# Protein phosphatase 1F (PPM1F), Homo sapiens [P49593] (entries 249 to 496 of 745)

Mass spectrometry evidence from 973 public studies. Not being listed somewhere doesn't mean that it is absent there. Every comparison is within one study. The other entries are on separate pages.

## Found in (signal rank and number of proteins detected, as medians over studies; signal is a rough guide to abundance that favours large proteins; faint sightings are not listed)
* HFFF-TERT fibroblasts (Homo sapiens with Vaccinia virus)	#2500 of 6900 (2 studies, 2300 to 2600)
* NALM-6 cells	#2700 of 8100 (1 study)
* SK-N-SH cells (Homo sapiens with Severe acute respiratory syndrome coronavirus 2)	#2000 of 4600 (1 study)
* OCI-AML5 cells	#2300 of 5900 (1 study)
* exocrine pancreas parenchyma	#2300 of 5900 (1 study)
* HFF-1 cells	#2000 of 4700 (4 studies, 1300 to 2100)
* pancreas	#2300 of 6200 (3 studies, 2200 to 4200)
* anus	#1500 of 2600 (1 study)
* fibroblasts	#2500 of 6800 (5 studies, 750 to 4000)
* HFF-1 cells (Homo sapiens with Human betaherpesvirus 5)	#2100 of 5100 (1 study)
* middle temporal gyrus	#1700 of 3200 (1 study)
* OMM2.5 cells	#1700 of 3400 (1 study)
* thyroid gland	#1900 of 4100 (2 studies, 1800 to 2100)
* skeletal muscle fibers	#1600 of 2700 (2 studies, 1400 to 1800)
* regulatory T cells	#1700 of 3100 (1 study)
* interventricular septum	#2200 of 5400 (1 study)
* U1 cells (Homo sapiens with Human immunodeficiency virus 1)	#2400 of 6400 (1 study)
* hepatic stellate cells	#2400 of 6400 (1 study)
* HFFF2 cells (Homo sapiens with Human betaherpesvirus 5)	#2500 of 6800 (1 study)
* rectal cancer	#1900 of 4000 (1 study)
* HMEC-1 cells	#1800 of 3300 (1 study)
* left atrium	#2200 of 5300 (1 study)
* T cells	#1900 of 4000 (3 studies, 1100 to 3500)
* astrocytes	#1700 of 3200 (2 studies, 1600 to 1900)
* SW620 cells	#2700 of 7900 (1 study)
* A549-ACE2 cells	#2200 of 5100 (1 study)
* right atrium	#2200 of 5200 (2 studies, 2200 to 2300)
* ECRF24 cells	#1800 of 3300 (1 study)
* dermal fibroblasts	#2300 of 5700 (9 studies, middle half 1900 to 2500)
* white matter	#1800 of 3600 (3 studies, 950 to 2000)
* KGN cells	#2000 of 4200 (2 studies, 1800 to 2200)
* AC16 cells (Homo sapiens with Severe acute respiratory syndrome coronavirus 2)	#2000 of 4400 (1 study)
* luminal progenitor cells	#2400 of 5800 (1 study)
* SNU-C5 cells (Homo sapiens with Escherichia coli)	#3000 of 9100 (1 study)
* esophagus	#2400 of 5800 (3 studies, 2300 to 3600)
* THP-1 macrophages	#2300 of 5200 (6 studies, 1500 to 3800)
* CD8+ T cells	#1500 of 2400 (2 studies, 1200 to 1800)
* Ramos cells	#2600 of 6700 (2 studies, 2500 to 2600)
* MEG-01 cells	#2700 of 7300 (2 studies, 1400 to 3900)
* dentate gyrus	#2200 of 4900 (1 study)
* U937 cells	#2400 of 5800 (5 studies, 1900 to 2500)
* premotor cortex	#1900 of 3700 (1 study)
* epidermis of skin equivalent	#1900 of 3700 (1 study)
* SKM-1 cells	#2400 of 6000 (1 study)
* MelJuSo cells	#2200 of 5000 (2 studies, 2100 to 2400)
* gingival crevicular fluid (Homo sapiens with microbial community)	#1600 of 2500 (1 study)
* mammary xenograft tumor (Homo sapiens with Mus musculus)	#2900 of 8100 (1 study)
* H226 cells	#1800 of 3100 (1 study)
* MDA-MB-231-LM2 cells	#2400 of 5600 (1 study)
* mammary epithelial and breast cancer cell lines	#2100 of 4300 (1 study)
* urothelial cells	#2800 of 7500 (1 study)
* sensorimotor cortex	#1800 of 3200 (1 study)
* brainstem organoids	#1800 of 3000 (1 study)
* hESC-derived organoids	#2700 of 7200 (1 study)
* UT-7 cells	#2500 of 5900 (1 study)
* myotubes	#1900 of 3500 (2 studies, 980 to 2800)
* breast tumor	#2200 of 4500 (4 studies, 1100 to 2800)
* SKOV3-IP1 cells	#2600 of 6300 (1 study)
* IMR-90 cells	#2800 of 7500 (1 study)
* fibroblasts (Homo sapiens with human cytomegalovirus)	#2600 of 6600 (1 study)
* Hs 578T cells	#2400 of 5600 (2 studies, 1600 to 3200)
* brown adipocytes	#1800 of 3100 (1 study)
* urothelial cells (Homo sapiens with BK polyomavirus)	#2800 of 7500 (1 study)
* carotid artery	#1500 of 2200 (1 study)
* iPSC-derived astrocytes	#2700 of 6900 (2 studies, 2100 to 3300)
* colon mucosa	#1900 of 3300 (3 studies, 1300 to 3200)
* kidney	#1900 of 3600 (6 studies, 1700 to 2500)
* iPSC-derived midbrain dopaminergic neurons	#2700 of 6800 (2 studies, 2400 to 3000)
* low-grade serous ovarian cancer cells	#1900 of 3400 (1 study)
* induced neurons	#2700 of 6700 (4 studies, 2200 to 3800)
* left ventricle	#2300 of 5000 (5 studies, 1400 to 2900)
* SNU-C5 cells	#2900 of 8000 (1 study)
* olfactory mucosa	#1900 of 3300 (1 study)
* colon	#2200 of 4600 (4 studies, 1300 to 3100)
* NCI-H1568 cells	#2800 of 7200 (1 study)
* cerebellum	#2000 of 3700 (4 studies, 1800 to 2700)
* endometrium	#2100 of 4000 (1 study)
* glioblastoma cells	#2700 of 6800 (4 studies, 1700 to 5900)
* EOL-1 cells	#2500 of 5900 (1 study)
* HaCaT cells (Homo sapiens with Human alphaherpesvirus 1)	#2500 of 5800 (1 study)
* thymus	#1800 of 3100 (1 study)
* Merkel cell carcinoma xenograft tumor (Homo sapiens with Mus musculus)	#3400 of 11000 (1 study)
* prostate tumor orthograft (Homo sapiens with Mus musculus)	#1800 of 3000 (1 study)
* WPMY-1 cells	#1800 of 3100 (1 study)
* metastatic pancreatic ductal adenocarcinoma tumor	#2800 of 7000 (1 study)
* SK-MEL-2 cells	#3000 of 8000 (1 study)
* DKFZ-BT66 cells	#2500 of 5700 (1 study)
* H4 cells	#2400 of 5100 (1 study)
* N/TERT keratinocytes	#2300 of 4700 (1 study)
* imBMEP-A cells	#2000 of 3500 (1 study)
* BT40 cells	#2300 of 4600 (1 study)
* pancreatic stellate cells	#2200 of 4200 (1 study)
* LPS141 cells	#2800 of 6600 (1 study)
* OMM2.3 cells	#2000 of 3300 (1 study)
* HSB-2 cells	#2000 of 3300 (1 study)
* patient-derived glioblastoma cells	#2200 of 4100 (1 study)
* stem cell-derived cardiomyocyte aggregates	#2200 of 4000 (1 study)
* OCI-AML2 cells	#2500 of 5200 (2 studies)
* iPSC-derived neurons	#3000 of 7500 (4 studies, 1900 to 3900)
* osteoblasts	#2900 of 7100 (1 study)
* 1321N1 cells	#3600 of 11000 (1 study)
* Hep3B2.1-7 cells	#2800 of 6600 (1 study)
* LM2 cells	#3000 of 7400 (1 study)
* SK-MEL-239 cells	#2400 of 4700 (1 study)
* teratoma	#2000 of 3400 (1 study)
* olfactory bulb	#1900 of 3000 (2 studies, 1900 to 2000)
* fibroblastic foci	#1800 of 2700 (1 study)
* cultured cancer cells	#3200 of 8300 (1 study)
* OECM-1 cells	#2900 of 6700 (1 study)
* HepAD38 cells	#2300 of 4400 (1 study)
* Panc-1 cells	#2800 of 6600 (5 studies, 470 to 3300)
* glioblastoma tumor	#2000 of 3100 (1 study)
* 1BR3-hTERT cells	#3000 of 7400 (1 study)
* A375R cells	#2700 of 5600 (1 study)
* SeAx cells	#2100 of 3500 (1 study)
* 293T cells	#2600 of 5400 (2 studies, 1900 to 3300)
* LGG275 astrocytoma cells	#2600 of 5300 (1 study)
* iPSC-derived podocytes	#2100 of 3400 (1 study)
* HFFF-TERT fibroblasts (Homo sapiens with Human betaherpesvirus 5)	#3100 of 7800 (1 study)
* pericytes	#2900 of 6500 (1 study)
* THP-1 cells	#2400 of 4400 (13 studies, middle half 1700 to 3300)
* skeletal muscle	#2000 of 3200 (3 studies, 620 to 3000)
* osteosarcoma cells	#3000 of 7100 (1 study)
* hippocampus	#2300 of 4200 (3 studies, 2200 to 2500)
* 451Lu cells	#2200 of 4000 (1 study)
* RH36 cells	#2300 of 4300 (1 study)
* ovarian tumor	#3000 of 7300 (3 studies, 2200 to 3600)
* Panc 10.05 cells	#2600 of 5500 (1 study)
* HepG2 cells	#3000 of 7000 (16 studies, middle half 2600 to 4000)
* SNU-387 cells	#2800 of 6300 (2 studies, 2300 to 3400)
* kidney organoids	#2100 of 3500 (1 study)
* hepatocytes	#2300 of 4300 (2 studies, 2300 to 2400)
* cholangiocytes	#3100 of 7500 (1 study)
* JeKo-1 cells	#2700 of 5500 (1 study)
* jejunal enterocytes	#2800 of 6200 (1 study)
* BT-549 cells	#3000 of 7000 (3 studies, 2200 to 3800)
* trophectoderm stem cells	#2000 of 3000 (1 study)
* KBM-7 cells	#3200 of 7500 (1 study)
* chronic lymphocytic leukemia cells	#2200 of 3800 (3 studies, 1900 to 2800)
* vertebra bone marrow	#2700 of 5400 (1 study)
* choroid plexus organoids	#2900 of 6300 (1 study)
* PLB-985 cells	#2800 of 5900 (1 study)
* RCC4 cells	#2900 of 6300 (1 study)
* PL-21 cells	#2800 of 5700 (1 study)
* MIA PaCa-2 cells	#2900 of 6100 (9 studies, middle half 2700 to 3000)
* PC-3 cells	#2800 of 5800 (10 studies, middle half 2300 to 2900)
* SIG-M5 cells	#2800 of 5800 (1 study)
* pericytes (Homo sapiens with Severe acute respiratory syndrome coronavirus 2)	#3000 of 6500 (1 study)
* C-28/I2 cells	#2300 of 3800 (1 study)
* CD4+CCR6+ T cells	#2600 of 5000 (1 study)
* aortic valve	#2300 of 3800 (1 study)
* A549 cells	#3100 of 7200 (19 studies, middle half 2900 to 3900)
* tumor-associated macrophages	#2500 of 4700 (2 studies, 1700 to 3300)
* CaOV3 cells	#2600 of 5000 (1 study)
* tumor pericytes	#2800 of 5600 (1 study)
* synovial membrane	#3100 of 7000 (1 study)
* U251 cells	#3000 of 6600 (2 studies, 2600 to 3500)
* HL-60 cells	#2800 of 5700 (3 studies, 1800 to 4000)
* skin tumor	#3000 of 6500 (1 study)
* pericytes (Homo sapiens with Human immunodeficiency virus 1 with Severe acute respiratory syndrome coronavirus 2)	#3000 of 6500 (1 study)
* SEM cells	#3400 of 8100 (1 study)
* Huh7 xenograft tumor (Homo sapiens with Mus musculus)	#2500 of 4400 (1 study)
* 293T cells (Homo sapiens with Severe acute respiratory syndrome coronavirus 2)	#3300 of 7600 (1 study)
* PSN1 cells	#3500 of 8900 (1 study)
* PNT1A cells	#2700 of 5300 (1 study)
* HFFF-TERT fibroblasts (Homo sapiens with human cytomegalovirus)	#2900 of 5800 (1 study)
* AML cells	#2900 of 5800 (4 studies, 1100 to 3600)
* A431/CCKBR cells	#2300 of 3500 (1 study)
* retinal pigment epithelium	#3200 of 7100 (1 study)
* A549 cells (Homo sapiens with Severe acute respiratory syndrome coronavirus 2)	#2900 of 6000 (2 studies, 2900 to 3000)
* SW1990 cells	#3200 of 7000 (1 study)
* OPM-2 cells	#3400 of 8100 (1 study)
* LP-1 cells	#3500 of 8100 (1 study)
* kidney tubular epithelial cells	#3700 of 9200 (1 study)
* HCCLM3 cells	#2900 of 5800 (1 study)
* HLE-B3 cells	#2600 of 4600 (1 study)
* SK-OV-3 cells	#2700 of 4900 (2 studies, 2400 to 2900)
* tonsil	#2700 of 5000 (1 study)
* OE33 cells	#2800 of 5500 (1 study)
* coronary artery smooth muscle cells	#2300 of 3600 (2 studies, 2000 to 2600)
* sperm	#2700 of 5000 (3 studies, 2500 to 3500)
* LUHMES cells	#2600 of 4700 (2 studies, 2000 to 3300)
* giant cell tumor of bone cells	#3200 of 7000 (1 study)
* liver metastasis	#3200 of 7000 (1 study)
* AsPC-1 cells	#2800 of 5300 (2 studies, 1500 to 4100)
* parietal cortex	#2300 of 3700 (1 study)
* pancreatic cancer cell lines	#2300 of 3500 (1 study)
* renal proximal tubular epithelial cells (Homo sapiens with BK polyomavirus)	#3400 of 7500 (1 study)
* keratinocytes	#2500 of 4200 (5 studies, 1900 to 3200)
* A2780 cells	#3300 of 7300 (3 studies, 2700 to 5100)
* cultured breast cell line	#3200 of 6900 (1 study)
* 3D bone model	#2200 of 3300 (1 study)
* A549 cells (Homo sapiens with Human adenovirus C serotype 5)	#2900 of 5600 (1 study)
* NCI-H23 cells	#2900 of 5400 (2 studies, 1600 to 4200)
* skull	#2500 of 4200 (2 studies, 1900 to 3100)
* induced regulatory T cells	#2300 of 3500 (1 study)
* adrenal gland	#3300 of 6900 (2 studies, 3200 to 3300)
* glioma stem cells	#3600 of 8500 (2 studies, 3100 to 4200)
* SK-N-BE(2)-C cells	#2700 of 4700 (1 study)
* cerebral organoids	#3300 of 7200 (4 studies, 2300 to 4000)
* MRC-5 cells	#2700 of 4700 (2 studies, 2300 to 3100)
* renal proximal tubular epithelial cells	#3400 of 7500 (1 study)
* temporal cortex	#2700 of 4800 (2 studies, 2200 to 3300)
* cervical squamous cell carcinoma cells	#3200 of 6300 (1 study)
* MRC-5 cells (Homo sapiens with Simian adenovirus Y25 with Severe acute respiratory syndrome coronavirus 2)	#3100 of 5900 (1 study)
* HBEC3-KT cells	#2700 of 4600 (1 study)
* Huh7 cells	#3400 of 7400 (8 studies, middle half 2500 to 3800)
* JHOC-5 cells	#3300 of 6900 (2 studies, 3100 to 3500)
* ES-2 cells	#2800 of 4800 (1 study)
* ML-2 cells	#3000 of 5800 (1 study)
* HEK293A cells	#2700 of 4400 (1 study)
* A549 cells (Homo sapiens with Influenza B virus)	#2900 of 5300 (1 study)
* HK-2 cells (Homo sapiens with Severe acute respiratory syndrome coronavirus 2)	#2600 of 4300 (1 study)
* liver	#2800 of 4900 (15 studies, middle half 2200 to 3100)
* MCF10A cells	#3400 of 7200 (5 studies, 2100 to 3500)
* limbal epithelial stem cells	#2600 of 4100 (1 study)
* A549-ACE2 cells (Homo sapiens with Severe acute respiratory syndrome coronavirus 2)	#2900 of 5200 (3 studies, 2200 to 4200)
* SUM159PT cells	#3000 of 5600 (5 studies, 1800 to 3100)
* MOLM-13 cells	#3100 of 5800 (3 studies, 2300 to 3500)
* cancer cell lines	#3400 of 6900 (2 studies, 3000 to 3800)
* temporal lobe	#2500 of 3800 (1 study)
* bronchoalveolar lavage fluid	#2800 of 4600 (1 study)
* stratum corneum	#2500 of 3500 (1 study)
* pancreatic duct-like organoids	#2900 of 5000 (2 studies, 2700 to 3100)
* HMC3 cells	#3700 of 8100 (2 studies, 2500 to 4900)
* prostate cancer cells	#4100 of 9600 (1 study)
* bone marrow plasma cells	#2900 of 4900 (2 studies, 2700 to 3100)
* pelvis bone marrow	#3100 of 5500 (1 study)
* tumor	#3300 of 6200 (1 study)
* DLD-1 cells	#4000 of 9300 (2 studies, 4000 to 4100)
* HMy2.C1R cells	#3700 of 7700 (1 study)
* MOLT-4 cells	#3100 of 5600 (2 studies, 2800 to 3400)
* RC-K8 cells	#3700 of 7800 (1 study)
* A549-ACE2 cells (Homo sapiens with Severe acute respiratory syndrome-related coronavirus)	#2900 of 4800 (1 study)
* Huh7 cells (Homo sapiens with Severe acute respiratory syndrome coronavirus 2)	#3700 of 7600 (1 study)
* iPSC-derived cortical neurons	#3100 of 5500 (2 studies, 2400 to 3800)
* valve interstitial cells	#3700 of 7600 (1 study)
* OVCAR-8 cells	#3400 of 6300 (2 studies, 2500 to 4300)
* oral squamous cell carcinoma	#2900 of 4600 (1 study)
* HPNE cells	#3000 of 4900 (1 study)
* cortical organoids	#3100 of 5400 (2 studies, 3100 to 3200)
* telencephalic organoids	#3300 of 5900 (1 study)
* T47D cells	#3300 of 5800 (2 studies, 2200 to 4300)
* VCaP cells	#3400 of 6300 (2 studies, 3300 to 3500)
* colorectal tumor	#3400 of 6100 (3 studies, 1500 to 3800)
* DAOY cells	#3300 of 5900 (2 studies, 2300 to 4300)
* MEL202 R625G-DEG cells	#3800 of 7900 (1 study)
* T-REx-293 cells	#3600 of 7100 (2 studies, 3500 to 3800)